**PF3D7_0913300 NAD(+) kinase in Plasmodium falciparum**

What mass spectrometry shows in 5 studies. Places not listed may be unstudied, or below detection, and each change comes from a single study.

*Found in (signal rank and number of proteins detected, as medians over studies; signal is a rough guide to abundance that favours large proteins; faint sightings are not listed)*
- stage V gametocytes [no. 1200 of 2300 (1 study)]
- asexual blood stage (Plasmodium falciparum with Homo sapiens) [no. 2400 of 5900 (1 study)]
- gametocytes [no. 2100 of 4300 (1 study)]
- cultured cells (Plasmodium falciparum with Homo sapiens) [no. 1700 of 2500 (1 study)]
- cultured cells [no. 2100 of 3800 (2 studies, 2000 to 2200)]